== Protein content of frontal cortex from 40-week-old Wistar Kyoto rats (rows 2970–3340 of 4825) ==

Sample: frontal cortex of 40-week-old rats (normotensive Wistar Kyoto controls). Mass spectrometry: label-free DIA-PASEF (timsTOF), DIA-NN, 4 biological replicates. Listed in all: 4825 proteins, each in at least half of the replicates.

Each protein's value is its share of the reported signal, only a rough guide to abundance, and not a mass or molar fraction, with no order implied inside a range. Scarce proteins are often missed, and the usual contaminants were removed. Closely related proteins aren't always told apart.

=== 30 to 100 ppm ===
  AABR07041089.1
  Aacs
  Aadat
  Aamp
  Abca2
  Abcb1a
  Abhd3
  Abhd6
  Acad8
  Ache
  Acot8
  Actl6b
  Acy3
  Adar
  Adcy2
  Adhfe1
  Adpgk
  Ago2
  Ak2
  Aldh3b1
  Amdhd2
  Amigo1
  Ankmy2
  Ankrd46
  Anxa1
  Ap1s1
  Arfgap2
  Arfgap3
  Arfgef1
  Arhgap25
  Arhgap26
  Arhgef11
  Arl15
  Arl2
  Asl
  Asphd2
  Atg7
  Atp6ap2
  Atp6v1g1
  Bcap29
  Bcar1
  Bckdhb
  Bcl2l13
  Bid
  Bltp1
  Borcs5
  Cbl
  Cbr4
  Ccdc85a
  Cdc42bpa
  Cdc42ep1
  Cdh6
  Cdk16
  Cdkl5
  Cfap418
  Chmp4b
  Chp1
  Clk2
  Clmn
  Clpp
  Clstn3
  Commd10
  Commd9
  Cpm
  Cpne3
  Cpne7
  Csk
  Csnk1a1
  Cstf1
  Ctps1
  Ctps2
  Cxadr
  Cyp4x1
  D2hgdh
  Dcaf8
  Dctn5
  Dglucy
  Dhtkd1
  Dlgap2
  Dlgap3
  Dnajb2
  Dnajb4
  Efl1
  Efnb1
  Eif2b2
  Eif3j
  Eif5b
  Elmo2
  Emc2
  Eml4
  Endog
  Ensa
  Entpd2
  Ergic3
  Erlin2
  Esyt1
  Exoc6b
  Exog
  Faah
  Fam3c
  Fat3
  Fbln1
  Fbxo3
  Fgb
  Fig4
  Gaa
  Gadd45gip1
  Galnt13
  Galnt2
  Gatc
  Gcc2
  Gfer
  Gfpt1
  Gfra2
  Gga1
  Gipc1
  Glt1d1
  Gmpr2
  Gpcpd1
  Gramd1b
  Grb14
  Gria1
  Gria3
  Gria4
  Grm1
  Grm7
  Gtf2i
  H1-5
  H4c2
  Hccs
  Heatr5b
  Hmgb2
  Hnmt
  Hnrnph3
  Hook1
  Hspbp1
  Htatip2
  Hyi
  Igbp1
  Ik
  Il1rap
  Ip6k1
  Itga6
  Itgb2
  Itm2b
  Itm2c
  Jagn1
  Jph3
  Jpt1
  Katnal1
  Kazn
  Kcmf1
  Kcna6
  Kcnc1
  Kcnj9
  Kcnma1
  Kctd4
  Kifap3
  Klhl22
  Lamp2
  Larp1
  Larp7
  Lclat1
  Limd2
  Lmnb1
  Lmtk3
  Lnpep
  Lrfn1
  Luc7l
  M6pr
  Magee1
  Map2k6
  Map2k7
  Map9
  Mast1
  Mettl7a
  Mff
  Mgst3
  Mia3
  Mical3
  Mindy2
  Mios
  Mix23
  Mrpl39
  Mrpl47
  Mrps25
  Mrps27
  Mrps30
  Mrps34
  Mrps7
  Mt-nd1
  Mtmr6
  Mtmr7
  Mtss2
  Mtx3
  Myh9
  Naa35
  Nae1
  Ncoa7
  Ndufaf2
  Ndufaf5
  Ndufb11
  Necab1
  Necab2
  Nek7
  Neo1
  Nova1
  Nova2
  Ntrk3
  Nudt14
  Nup155
  Omp
  Os9
  Osbpl10
  Osbpl2
  Pafah1b3
  Pard6a
  Pbxip1
  Pcdh17
  Pcdh7
  Pcdh9
  Pcna
  Pelo
  Penk
  Pex19
  Pgm2
  Pgrmc2
  Phkb
  Phospho1
  Pi4k2a
  Plcxd3
  Plekha2
  Plppr4
  Plxna2
  Pmm2
  Ppp1r16b
  Ppp1r9a
  Ppp2r5a
  Prickle2
  Prkab2
  Prmt1
  Prmt3
  Prnp
  Prpf4
  Prpf8
  Ptprn
  Ptprt
  Pum1
  Qng1
  Rab15
  Rab22a
  Rab27b
  Rab28
  Rab8b
  Rab9b
  Rabep2
  Ralbp1
  Rap2a
  Rap2c
  Rbfox2
  Rbm44
  Rbsn
  Rftn2
  RGD1560212
  Rit2
  Rmc1
  Rmnd5a
  Rpl36a
  Rpl7-ps3
  Rps15
  Rrbp1
  Rsu1
  Rtca
  Rtn4rl2
  S1pr1
  Sar1a
  Sarnp
  Scarb2
  Scfd1
  Scg3
  Sdf2
  Sec61a2
  Sema4b
  Serbp1
  Setd3
  Sf3b1
  Sf3b2
  Siae
  Slc17a6
  Slc39a6
  Slc44a2
  Slc4a3
  Smdt1
  Smyd3
  Snph
  Snrnp40
  Snrpc
  Snrpd2
  Sntb2
  Sorbs1
  Sorcs2
  Sos1
  Spata2L
  Spred1
  Spred2
  Sqor
  Srrm2
  Stambp
  Stard10
  Stat2
  Stk11
  Stmn3
  Sult1d1
  Susd5
  Svop
  Syngr3
  Synpo
  Syt11
  Syt5
  Tacc1
  Tango2
  Tax1bp1
  Tbc1d10a
  Tbc1d15
  Tbc1d9b
  Tbcc
  Tbce
  Tbcel
  Th
  Tial1
  Timm8b
  Tmed2
  Tmed8
  Tmod1
  Tnpo2
  Tomm40l
  Tp53bp1
  Tra2b
  Trappc2
  Trnt1
  Tsc2
  Tsc22d3
  Ttbk1
  Ttn
  Tubb1
  Tubg1
  Tyro3
  U2surp
  Ubl5
  Ubr1
  Uchl5
  Uqcc1
  Usp24
  Vps16
  Vps39
  Vps8
  Wars2
  Wdfy3
  Wdr82
  Wipf3
  Wipi2
  Wnk1
  Xrn2
  Yjefn3
  Ythdc2
  Zdhhc5
  Zfyve1
  Zmpste24
  Zranb2
  Zyg11b
  Zyx